Title: Rattus norvegicus E3 ubiquitin-protein ligase TRIM9 (Trim9)

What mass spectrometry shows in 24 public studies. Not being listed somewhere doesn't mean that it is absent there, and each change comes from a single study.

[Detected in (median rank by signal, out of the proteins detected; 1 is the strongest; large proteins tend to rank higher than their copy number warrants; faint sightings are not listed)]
medial prefrontal cortex [no. 1200 of 4500 (1 study)]
cerebral cortex [no. 1700 of 3900 (1 study)]
cerebellum molecular layer [no. 2200 of 5100 (1 study)]
hippocampus [no. 2200 of 4800 (7 studies, 1600 to 2700)]
frontal cortex [no. 2400 of 5800 (2 studies, 2400 to 2500)]
neocortex [no. 2100 of 3300 (1 study)]
nucleus accumbens [no. 2900 of 5900 (2 studies, 2700 to 3000)]
spinal cord [no. 2700 of 4900 (3 studies, 2000 to 4000)]
lateral septum [no. 2400 of 3800 (1 study)]
cortical neurons [no. 2700 of 4700 (1 study)]
brain [no. 2400 of 3600 (4 studies, 1600 to 2700)]
medial amygdala [no. 2900 of 4500 (1 study)]
cerebellar white matter [no. 3100 of 4900 (1 study)]
INS-1E cells [no. 4600 of 10000 (1 study)]

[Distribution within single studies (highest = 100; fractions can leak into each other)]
fractions of INS-1E cells: cytoplasm 100, whole 37, nucleus 22

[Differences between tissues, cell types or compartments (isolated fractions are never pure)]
cytoplasm vs total lysate [Rattus norvegicus INS-1E cells]: 2-fold higher (n=3)
nucleus vs total lysate [Rattus norvegicus INS-1E cells]: 1.8-fold lower (n=3)
liver vs brain [Rattus norvegicus]: quantified only in brain (n=8, technical repeats)